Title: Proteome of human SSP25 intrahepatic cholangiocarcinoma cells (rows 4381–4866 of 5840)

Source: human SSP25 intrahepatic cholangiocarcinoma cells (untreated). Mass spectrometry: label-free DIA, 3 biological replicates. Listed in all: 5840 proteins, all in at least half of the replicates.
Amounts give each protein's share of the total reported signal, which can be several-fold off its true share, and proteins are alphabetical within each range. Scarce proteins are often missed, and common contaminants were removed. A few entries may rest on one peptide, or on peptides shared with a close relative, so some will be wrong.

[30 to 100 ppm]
DDX28 (Probable ATP-dependent RNA helicase DDX28); ETFDH (Electron transfer flavoprotein-ubiquinone oxidoreductase, mitochondrial); GFPT2 (Glutamine--fructose-6-phosphate aminotransferase [isomerizing] 2); GTPBP8 (GTP-binding protein 8); INTS14 (Integrator complex subunit 14); K7EQZ3 (BPTI/Kunitz inhibitor domain-containing protein); LAMP1 (Lysosome-associated membrane glycoprotein 1); LAMTOR4 (Ragulator complex protein LAMTOR4); MED24 (Mediator of RNA polymerase II transcription subunit 24); MMAA (Methylmalonic aciduria type A protein, mitochondrial).
MORC3 (MORC family CW-type zinc finger protein 3); MRPS14 (Small ribosomal subunit protein uS14m); PIN4 (Peptidyl-prolyl cis-trans isomerase NIMA-interacting 4); RAD23B (UV excision repair protein RAD23 homolog B); SLC4A2 (Anion exchange protein 2); SMARCA1 (SWI/SNF-related matrix-associated actin-dependent regulator of chromatin subfamily A member 1); TBC1D10A (TBC1 domain family member 10A); TOE1 (Target of EGR1 protein 1); TRNAU1AP (tRNA selenocysteine 1-associated protein 1); USP33 (Ubiquitin carboxyl-terminal hydrolase 33).
YRDC (Threonylcarbamoyl-AMP synthase).

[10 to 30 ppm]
AAMP (Angio-associated migratory cell protein); ABCB10 (ATP-binding cassette sub-family B member 10, mitochondrial); ABL2 (Tyrosine-protein kinase ABL2); ABTB2 (Ankyrin repeat and BTB/POZ domain-containing protein 2); ACD (Adrenocortical dysplasia protein homolog); ACOT12 (Acetyl-coenzyme A thioesterase); ACOT4 (Peroxisomal succinyl-coenzyme A thioesterase); ACTR5 (Actin-related protein 5); ADAT3 (Probable inactive tRNA-specific adenosine deaminase-like protein 3); AGFG1 (Arf-GAP domain and FG repeat-containing protein 1).
AGFG2 (Arf-GAP domain and FG repeat-containing protein 2); AJUBA (LIM domain-containing protein ajuba); AKAP17A (A-kinase anchor protein 17A); AKT2 (RAC-beta serine/threonine-protein kinase); ALKBH3 (Alpha-ketoglutarate-dependent dioxygenase alkB homolog 3); ANAPC2 (Anaphase-promoting complex subunit 2); ANKRD11 (Ankyrin repeat domain-containing protein 11); ANKRD17 (Ankyrin repeat domain-containing protein 17); AP1S2 (AP-1 complex subunit sigma-2); APOL6 (Apolipoprotein L6).
ARAF (Serine/threonine-protein kinase A-Raf); ARF5 (ADP-ribosylation factor 5); ARFRP1 (ADP-ribosylation factor-related protein 1); ARHGEF18 (Rho guanine nucleotide exchange factor 18); ARIH1 (E3 ubiquitin-protein ligase ARIH1); ASAP1 (Arf-GAP with SH3 domain, ANK repeat and PH domain-containing protein 1); ATAD2 (ATPase family AAA domain-containing protein 2); ATF6B (Cyclic AMP-dependent transcription factor ATF-6 beta); ATF7IP (Activating transcription factor 7-interacting protein 1); ATG16L1 (Autophagy-related protein 16-1).
ATG4B (Cysteine protease ATG4B); ATP13A5 (Probable cation-transporting ATPase 13A5); ATP6V0C (V-type proton ATPase 16 kDa proteolipid subunit c); BCL2L13 (Bcl-2-like protein 13); BCR (Breakpoint cluster region protein); BICD2 (Protein bicaudal D homolog 2); BIRC5 (Baculoviral IAP repeat-containing protein 5); BLOC1S1 (Biogenesis of lysosome-related organelles complex 1 subunit 1); BOLA1 (BolA-like protein 1); BPHL (Serine hydrolase BPHL).
BRCA1 (Breast cancer type 1 susceptibility protein); BRD1 (Bromodomain-containing protein 1); BRWD1 (Bromodomain and WD repeat-containing protein 1); BUB1B (Mitotic checkpoint serine/threonine-protein kinase BUB1 beta); C18orf21 (UPF0711 protein C18orf21); C5orf24 (UPF0461 protein C5orf24); CALB2 (Calretinin); CAMKK2 (Calcium/calmodulin-dependent protein kinase kinase 2); CAPS (Calcyphosin); CARD11 (Caspase recruitment domain-containing protein 11).
CARD19 (Caspase recruitment domain-containing protein 19); CARMIL1 (F-actin-uncapping protein LRRC16A); CCDC43 (Coiled-coil domain-containing protein 43); CCDC85C (Coiled-coil domain-containing protein 85C); CCM2 (Cerebral cavernous malformations 2 protein); CCNDBP1 (Cyclin-D1-binding protein 1); CCNH (Cyclin-H); CCNL2 (Cyclin-L2); CCNT1 (Cyclin-T1); CD99 (CD99 antigen).
CDC42EP3 (Cdc42 effector protein 3); CDCA5 (Sororin); CDK5RAP1 (Mitochondrial tRNA methylthiotransferase CDK5RAP1); CEP131 (Centrosomal protein of 131 kDa); CEP290 (Centrosomal protein of 290 kDa); CEP97 (Centrosomal protein of 97 kDa); CERCAM (Inactive glycosyltransferase 25 family member 3); CGGBP1 (CGG triplet repeat-binding protein 1); CHCHD4 (Mitochondrial intermembrane space import and assembly protein 40); CHM (Rab proteins geranylgeranyltransferase component A 1).
CHML (Rab proteins geranylgeranyltransferase component A 2); CIC (Protein capicua homolog); CIRBP (Cold-inducible RNA-binding protein); CKAP2L (Cytoskeleton-associated protein 2-like); CLCN3 (H(+)/Cl(-) exchange transporter 3); CLP1 (Polyribonucleotide 5'-hydroxyl-kinase Clp1); CNOT9 (CCR4-NOT transcription complex subunit 9); CNPY3 (Protein canopy homolog 3); COA7 (Cytochrome c oxidase assembly factor 7); COL18A1 (Collagen alpha-1(XVIII) chain).
COL6A2 (Collagen alpha-2(VI) chain); COMMD10 (COMM domain-containing protein 10); COPS7A (COP9 signalosome complex subunit 7a); COQ8A (Atypical kinase COQ8A, mitochondrial); COX19 (Cytochrome c oxidase assembly protein COX19); CRK (Adapter molecule crk); CRYL1 (Lambda-crystallin homolog); CRYZL1 (Quinone oxidoreductase-like protein 1); CTDSP1 (Carboxy-terminal domain RNA polymerase II polypeptide A small phosphatase 1); CTU2 (Cytoplasmic tRNA 2-thiolation protein 2).
CYP51A1 (Lanosterol 14-alpha demethylase); DBR1 (Lariat debranching enzyme); DCAF1 (DDB1- and CUL4-associated factor 1); DDB2 (DNA damage-binding protein 2); DDX12P (Putative ATP-dependent DNA helicase DDX12); DHCR7 (7-dehydrocholesterol reductase); DHTKD1 (2-oxoadipate dehydrogenase complex component E1); DHX32 (Putative pre-mRNA-splicing factor ATP-dependent RNA helicase DHX32); DHX33 (ATP-dependent RNA helicase DHX33); DHX40 (Probable ATP-dependent RNA helicase DHX40).
DICER1 (Endoribonuclease Dicer); DMXL2 (DmX-like protein 2); DNAJB12 (DnaJ homolog subfamily B member 12); DNM3 (Dynamin-3); DOCK1 (Dedicator of cytokinesis protein 1); DPH5 (Diphthine methyl ester synthase); DPP8 (Dipeptidyl peptidase 8); DPY19L1 (Protein C-mannosyl-transferase DPY19L1); DYSF (Dysferlin); EARS2 (Nondiscriminating glutamyl-tRNA synthetase EARS2, mitochondrial).
EDIL3 (EGF-like repeat and discoidin I-like domain-containing protein 3); EEIG1 (Early estrogen-induced gene 1 protein); EHBP1L1 (EH domain-binding protein 1-like protein 1); EHMT1 (Histone-lysine N-methyltransferase EHMT1); EIF1B (Eukaryotic translation initiation factor 1b); EIF3G (Eukaryotic translation initiation factor 3 subunit G); EIF4E2 (Eukaryotic translation initiation factor 4E type 2); ELF2 (ETS-related transcription factor Elf-2); ELOF1 (Transcription elongation factor 1 homolog); EML3 (Echinoderm microtubule-associated protein-like 3).
EP300 (Histone acetyltransferase p300); EPS15 (Epidermal growth factor receptor substrate 15); ERCC6 (Chimeric ERCC6-PGBD3 protein); ERGIC2 (Endoplasmic reticulum-Golgi intermediate compartment protein 2); ERGIC3 (Endoplasmic reticulum-Golgi intermediate compartment protein 3); ERLEC1 (Endoplasmic reticulum lectin 1); ERMP1 (Endoplasmic reticulum metallopeptidase 1); ERRFI1 (ERBB receptor feedback inhibitor 1); ERVK3-1 (Endogenous retrovirus group K3 member 1); EXOC1 (Exocyst complex component 1).
EXOC3 (Exocyst complex component 3); EXOC5 (Exocyst complex component 5); EXOC6 (Exocyst complex component 6); EXOC6B (Exocyst complex component 6B); EXOSC3 (Exosome complex component RRP40); EXOSC7 (Exosome complex component RRP42); EZH2 (Histone-lysine N-methyltransferase EZH2); FADS3 (Fatty acid desaturase 3); FAM114A2 (Protein FAM114A2); FAM98B (Protein FAM98B).
FANCA (Fanconi anemia group A protein); FANCI (Fanconi anemia group I protein); FASTKD2 (FAST kinase domain-containing protein 2, mitochondrial); FASTKD3 (FAST kinase domain-containing protein 3, mitochondrial); FASTKD5 (FAST kinase domain-containing protein 5, mitochondrial); FBRS (Probable fibrosin-1); FCF1 (rRNA-processing protein FCF1 homolog); FHL3 (Four and a half LIM domains protein 3); FIBP (Acidic fibroblast growth factor intracellular-binding protein); FIGNL1 (Fidgetin-like protein 1).
FIS1 (Mitochondrial fission 1 protein); FN3K (Fructosamine-3-kinase); FNBP1 (Formin-binding protein 1); FPGS (Folylpolyglutamate synthase, mitochondrial); GAMT (Guanidinoacetate N-methyltransferase); GEMIN7 (Gem-associated protein 7); GEMIN8 (Gem-associated protein 8); GGA3 (ADP-ribosylation factor-binding protein GGA3); GGT1 (Glutathione hydrolase 1 proenzyme); GINS1 (DNA replication complex GINS protein PSF1).
GINS2 (DNA replication complex GINS protein PSF2); GKAP1 (G kinase-anchoring protein 1); GLE1 (mRNA export factor GLE1); GNPTG (N-acetylglucosamine-1-phosphotransferase subunit gamma); GOLGA4 (Golgin subfamily A member 4); GOLGA5 (Golgin subfamily A member 5); GPAT3 (Glycerol-3-phosphate acyltransferase 3); GPATCH1 (G patch domain-containing protein 1); GTF2H5 (General transcription factor IIH subunit 5); GTPBP6 (Putative GTP-binding protein 6).
HAGH (Hydroxyacylglutathione hydrolase, mitochondrial); HAUS2 (HAUS augmin-like complex subunit 2); HCFC2 (Host cell factor 2); HDAC1 (Histone deacetylase 1); HDAC7 (Histone deacetylase 7); HELLS (Lymphoid-specific helicase); HELZ (Probable helicase with zinc finger domain); HERPUD2 (Homocysteine-responsive endoplasmic reticulum-resident ubiquitin-like domain member 2 protein); HIP1 (Huntingtin-interacting protein 1); HJURP (Holliday junction recognition protein).
HMG20B (SWI/SNF-related matrix-associated actin-dependent regulator of chromatin subfamily E member 1-related); HMGN1 (Non-histone chromosomal protein HMG-14); HMMR (Hyaluronan mediated motility receptor); HSD17B11 (Estradiol 17-beta-dehydrogenase 11); HSPA12A (Heat shock 70 kDa protein 12A); HSPBP1 (Hsp70-binding protein 1); IFT140 (Intraflagellar transport protein 140 homolog); IGSF3 (Immunoglobulin superfamily member 3); IKBKG (NF-kappa-B essential modulator); INO80B (INO80 complex subunit B).
INO80C (INO80 complex subunit C); INTS4 (Integrator complex subunit 4); INTS8 (Integrator complex subunit 8); IQSEC1 (IQ motif and SEC7 domain-containing protein 1); IRS1 (Insulin receptor substrate 1); IST1 (IST1 homolog); ITGB3 (Integrin beta-3); JAG1 (Protein jagged-1); KCMF1 (E3 ubiquitin-protein ligase KCMF1); KCTD1 (BTB/POZ domain-containing protein KCTD1).
KCTD10 (BTB/POZ domain-containing adapter for CUL3-mediated RhoA degradation protein 3); KIAA1217 (Sickle tail protein homolog); KIDINS220 (Kinase D-interacting substrate of 220 kDa); KIF13B (Kinesin-like protein KIF13B); KIF18B (Kinesin-like protein KIF18B); KIF3A (Kinesin-like protein KIF3A); KIF3B (Kinesin-like protein KIF3B); KMT2C (Histone-lysine N-methyltransferase 2C); LAMA3 (Laminin subunit alpha-3); LARS2 (Leucine--tRNA ligase, mitochondrial).
LDLR (Low-density lipoprotein receptor); LGALS8 (Galectin-8); LIMCH1 (LIM and calponin homology domains-containing protein 1); LRP1 (Prolow-density lipoprotein receptor-related protein 1); LRRC41 (Leucine-rich repeat-containing protein 41); LSM6 (U6 snRNA-associated Sm-like protein LSm6); LSM7 (U6 snRNA-associated Sm-like protein LSm7); MAEA (E3 ubiquitin-protein transferase MAEA); MAFF (Transcription factor MafF); MAGEB5 (Melanoma-associated antigen B5).
MALT1 (Mucosa-associated lymphoid tissue lymphoma translocation protein 1); MAML1 (Mastermind-like protein 1); MAP1LC3B2/MAP1LC3B (Microtubule-associated protein 1 light chain 3 beta 2); MARCKS (Myristoylated alanine-rich C-kinase substrate); MBTPS1 (Membrane-bound transcription factor site-1 protease); MCCC1 (Methylcrotonoyl-CoA carboxylase subunit alpha, mitochondrial); MED10 (Mediator of RNA polymerase II transcription subunit 10); MED15 (Mediator of RNA polymerase II transcription subunit 15); MED16 (Mediator of RNA polymerase II transcription subunit 16); MED23 (Mediator of RNA polymerase II transcription subunit 23).
MED25 (Mediator of RNA polymerase II transcription subunit 25); MED27 (Mediator of RNA polymerase II transcription subunit 27); METTL2B (tRNA N(3)-cytidine methyltransferase METTL2B); MICAL1 ([F-actin]-monooxygenase MICAL1); MICAL3 ([F-actin]-monooxygenase MICAL3); MIOS (GATOR2 complex protein MIOS); MLPH (Melanophilin); MMP2 (72 kDa type IV collagenase); MOCS3 (Adenylyltransferase and sulfurtransferase MOCS3); MORF4L2 (Mortality factor 4-like protein 2).
MRI1 (Methylthioribose-1-phosphate isomerase); MROH1 (Maestro heat-like repeat-containing protein family member 1); MRPL50 (Large ribosomal subunit protein mL50); MRPS18C (Small ribosomal subunit protein bS18m); MRPS2 (Small ribosomal subunit protein uS2m); MRPS21 (Small ribosomal subunit protein bS21m); MRPS25 (Small ribosomal subunit protein mS25); MRPS35 (Small ribosomal subunit protein mS35); MRRF (Ribosome-recycling factor, mitochondrial); MTERF3 (Transcription termination factor 3, mitochondrial).
MVK (Mevalonate kinase); MYCBP2 (E3 ubiquitin-protein ligase MYCBP2); NAA35 (N-alpha-acetyltransferase 35, NatC auxiliary subunit); NAA80 (N-alpha-acetyltransferase 80); NABP2 (SOSS complex subunit B1); NAGA (Alpha-N-acetylgalactosaminidase); NARS2 (Asparaginyl-tRNA synthetase); NCOA3 (Nuclear receptor coactivator 3); NCOA5 (Nuclear receptor coactivator 5); NDC80 (Kinetochore protein NDC80 homolog).
NDUFA12 (NADH dehydrogenase [ubiquinone] 1 alpha subcomplex subunit 12); NDUFAF1 (Complex I intermediate-associated protein 30, mitochondrial); NEO1 (Neogenin); NEPRO (Nucleolus and neural progenitor protein); NFIX (Nuclear factor 1 X-type); NFKBIB (NF-kappa-B inhibitor beta); NKAP (NF-kappa-B-activating protein); NMRK1 (Nicotinamide riboside kinase 1); NRP2 (Neuropilin-2); NSUN5 (28S rRNA (cytosine-C(5))-methyltransferase).
NT5DC3 (5'-nucleotidase domain-containing protein 3); NTAN1 (Protein N-terminal asparagine amidohydrolase); NUBP1 (Cytosolic Fe-S cluster assembly factor NUBP1); NUCKS1 (Nuclear ubiquitous casein and cyclin-dependent kinase substrate 1); NUP42 (Nucleoporin NUP42); NUP62 (Nuclear pore glycoprotein p62); NUP85 (Nuclear pore complex protein Nup85); NVL (Nuclear valosin-containing protein-like); OARD1 (ADP-ribose glycohydrolase OARD1); ORC2 (Origin recognition complex subunit 2).
ORC6 (Origin recognition complex subunit 6); P3H2 (Prolyl 3-hydroxylase 2); P4HTM (Transmembrane prolyl 4-hydroxylase); PAK4 (Serine/threonine-protein kinase PAK 4); PARD6B (Partitioning defective 6 homolog beta); PCF11 (Pre-mRNA cleavage complex 2 protein Pcf11); PCNX3 (Pecanex-like protein 3); PDCL3 (Phosducin-like protein 3); PDS5B (Sister chromatid cohesion protein PDS5 homolog B); PDXP (Chronophin).
PDZD11 (PDZ domain-containing protein 11); PEX1 (Peroxisomal ATPase PEX1); PEX26 (Peroxisome assembly protein 26); PEX6 (Peroxisomal ATPase PEX6); PFKFB3 (6-phosphofructo-2-kinase/fructose-2,6-bisphosphatase 3); PHACTR4 (Phosphatase and actin regulator 4); PHF14 (PHD finger protein 14); PHKB (Phosphorylase b kinase regulatory subunit beta); PHLDB2 (Pleckstrin homology-like domain family B member 2); PI4KA (Phosphatidylinositol 4-kinase alpha).
PIK3R2 (Phosphatidylinositol 3-kinase regulatory subunit beta); PIP4K2B (Phosphatidylinositol 5-phosphate 4-kinase type-2 beta); PITPNA (Phosphatidylinositol transfer protein alpha isoform); PKP4 (Plakophilin-4); PNISR (Arginine/serine-rich protein PNISR); PNKD (Probable thioesterase PNKD); POGLUT2 (Protein O-glucosyltransferase 2); POGLUT3 (Protein O-glucosyltransferase 3); POGZ (Pogo transposable element with ZNF domain); POLE2 (DNA polymerase epsilon subunit 2).
POLG (DNA polymerase subunit gamma-1); POLR2D (DNA-directed RNA polymerase II subunit RPB4); POLR3B (DNA-directed RNA polymerase III subunit RPC2); POP5 (Ribonuclease P/MRP protein subunit POP5); POU2F1 (POU domain, class 2, transcription factor 1); PPA2 (Inorganic pyrophosphatase 2, mitochondrial); PPCS (Phosphopantothenate--cysteine ligase); PPM1A (Protein phosphatase 1A); PPP1R12C (Protein phosphatase 1 regulatory subunit 12C); PPP2R5A (Serine/threonine-protein phosphatase 2A 56 kDa regulatory subunit alpha isoform).
PPP6R2 (Serine/threonine-protein phosphatase 6 regulatory subunit 2); PRADC1 (Protease-associated domain-containing protein 1); PRKAG1 (5'-AMP-activated protein kinase subunit gamma-1); PRKAR2B (cAMP-dependent protein kinase type II-beta regulatory subunit); PRMT3 (Protein arginine N-methyltransferase 3); PRR12 (Proline-rich protein 12); PSME3IP1 (PSME3-interacting protein); PSME4 (Proteasome activator complex subunit 4); PTPN2 (Tyrosine-protein phosphatase non-receptor type 2); PXDC1 (PX domain-containing protein 1).
QSER1 (Glutamine and serine-rich protein 1); RAB1A (Ras-related protein Rab-1A); RASA2 (Ras GTPase-activating protein 2); RBBP6 (E3 ubiquitin-protein ligase RBBP6); RBFA (Putative ribosome-binding factor A, mitochondrial); RCE1 (CAAX prenyl protease 2); RECQL5 (ATP-dependent DNA helicase Q5); RER1 (Protein RER1); REXO4 (RNA exonuclease 4); RGL2 (Ral guanine nucleotide dissociation stimulator-like 2).
RIPOR1 (Rho family-interacting cell polarization regulator 1); RNF126 (E3 ubiquitin-protein ligase RNF126); RPP14 (Ribonuclease P protein subunit p14); RRAGC/RRAGD (Ras-related GTP-binding protein C); RRAS (Ras-related protein R-Ras); RSRC1 (Serine/Arginine-related protein 53); SBF2 (Myotubularin-related protein 13); SCAF4 (SR-related and CTD-associated factor 4); SCD (Stearoyl-CoA desaturase); SCYL2 (SCY1-like protein 2).
SEL1L2 (Protein sel-1 homolog 2); SELENOF (Selenoprotein F); SELENOO (Protein adenylyltransferase SelO, mitochondrial); SENP8 (Sentrin-specific protease 8); SEPHS2 (Selenide, water dikinase 2); SEPTIN6 (Septin-6); SFXN2 (Sideroflexin-2); SFXN4 (Sideroflexin-4); SGTB (Small glutamine-rich tetratricopeptide repeat-containing protein beta); SH3RF1 (E3 ubiquitin-protein ligase SH3RF1).
SIN3A (Paired amphipathic helix protein Sin3a); SKP1 (S-phase kinase-associated protein 1); SLC20A2 (Sodium-dependent phosphate transporter 2); SLU7 (Pre-mRNA-splicing factor SLU7); SMG1 (Serine/threonine-protein kinase SMG1); SMTN (Smoothelin); SNAPC4 (snRNA-activating protein complex subunit 4); SNRPB2 (U2 small nuclear ribonucleoprotein B''); SNX29 (Sorting nexin-29); SP1 (Transcription factor Sp1).
SPIN1 (Spindlin-1); SQLE (Squalene monooxygenase); SRBD1 (S1 RNA-binding domain-containing protein 1); SRF (Serum response factor); SRFBP1 (Serum response factor-binding protein 1); SRGN (Serglycin); SSH1 (Protein phosphatase Slingshot homolog 1); STAG2 (Cohesin subunit SA-2); STARD13 (StAR-related lipid transfer protein 13); STK38 (Serine/threonine-protein kinase 38).
STX18 (Syntaxin-18); SUGP1 (SURP and G-patch domain-containing protein 1); SURF1 (Surfeit locus protein 1); SURF2 (Surfeit locus protein 2); SWI5 (DNA repair protein SWI5 homolog); SYT13 (Synaptotagmin-13); TADA3 (Transcriptional adapter 3); TAF4 (Transcription initiation factor TFIID subunit 4); TANGO6 (Transport and Golgi organization protein 6 homolog); TBC1D5 (TBC1 domain family member 5).
TBC1D9B (TBC1 domain family member 9B); TBCK (TBC domain-containing protein kinase-like protein); TCF3 (Transcription factor E2-alpha); TCF4 (Transcription factor 4); TCIRG1 (V-type proton ATPase 116 kDa subunit a 3); TDRKH (Tudor and KH domain-containing protein); TEX10 (Testis-expressed protein 10); THAP12 (52 kDa repressor of the inhibitor of the protein kinase); THBD (Thrombomodulin); THOC7 (THO complex subunit 7).
TMEM11 (Transmembrane protein 11, mitochondrial); TMEM161A (Transmembrane protein 161A); TMEM165 (Putative divalent cation/proton antiporter TMEM165); TMEM179B (Transmembrane protein 179B); TMEM205 (Transmembrane protein 205); TMEM38B (Trimeric intracellular cation channel type B); TMEM63B (Mechanosensitive cation channel TMEM63B); TMEM87A (Transmembrane protein 87A); TMF1 (TATA element modulatory factor); TOPBP1 (DNA topoisomerase 2-binding protein 1).
TRAF1 (TNF receptor-associated factor 1); TRAM2 (Translocating chain-associated membrane protein 2); TRAPPC6B (Trafficking protein particle complex subunit 6B); TRAPPC8 (Trafficking protein particle complex subunit 8); TREX1 (Three-prime repair exonuclease 1); TRIR (Telomerase RNA component interacting RNase); TRMU (Mitochondrial tRNA-specific 2-thiouridylase 1); TRPT1 (tRNA 2'-phosphotransferase 1); TTC27 (Tetratricopeptide repeat protein 27); TTC33 (Tetratricopeptide repeat protein 33).
TTC39C (Tetratricopeptide repeat protein 39C); TXLNA (Alpha-taxilin); TXLNG (Gamma-taxilin); TXNDC15 (Thioredoxin domain-containing protein 15); TXNL4A (Thioredoxin-like protein 4A); UBA5 (Ubiquitin-like modifier-activating enzyme 5); UBE2G1 (Ubiquitin-conjugating enzyme E2 G1); UBE2L6 (Ubiquitin/ISG15-conjugating enzyme E2 L6); UBR7 (Putative E3 ubiquitin-protein ligase UBR7); UBXN2A (UBX domain-containing protein 2A).
UHRF2 (E3 ubiquitin-protein ligase UHRF2); UNC119B (Protein unc-119 homolog B); URB1 (Nucleolar pre-ribosomal-associated protein 1); USP34 (Ubiquitin carboxyl-terminal hydrolase 34); VAMP5 (Vesicle-associated membrane protein 5); VAMP7 (Vesicle-associated membrane protein 7); VAMP8 (Vesicle-associated membrane protein 8); VPS18 (Vacuolar protein sorting-associated protein 18 homolog); VPS25 (Vacuolar protein-sorting-associated protein 25); VPS33A (Vacuolar protein sorting-associated protein 33A).
VPS45 (Vacuolar protein sorting-associated protein 45); VPS4B (Vacuolar protein sorting-associated protein 4B); VPS51 (Vacuolar protein sorting-associated protein 51 homolog); VPS72 (Vacuolar protein sorting-associated protein 72 homolog); VRK3 (Serine/threonine-protein kinase VRK3); VTI1A (Vesicle transport through interaction with t-SNAREs homolog 1A); WASHC2A (WASH complex subunit 2A); WDSUB1 (WD repeat, SAM and U-box domain-containing protein 1); XAB2 (Pre-mRNA-splicing factor SYF1); XRCC4 (DNA repair protein XRCC4).
YARS2 (Tyrosine--tRNA ligase, mitochondrial); YIF1B (Protein YIF1B); YPEL5 (Protein yippee-like 5); YTHDC2 (3'-5' RNA helicase YTHDC2); ZC3H13 (Zinc finger CCCH domain-containing protein 13); ZC3H18 (Zinc finger CCCH domain-containing protein 18); ZC3H8 (Zinc finger CCCH domain-containing protein 8); ZFPL1 (Zinc finger protein-like 1); ZFYVE16 (Zinc finger FYVE domain-containing protein 16); ZIC2 (Zinc finger protein ZIC 2).
ZKSCAN1 (Zinc finger protein with KRAB and SCAN domains 1); ZMYM4 (Zinc finger MYM-type protein 4); ZNF143 (Zinc finger protein 143); ZNHIT2 (Zinc finger HIT domain-containing protein 2); ZSWIM8 (Zinc finger SWIM domain-containing protein 8).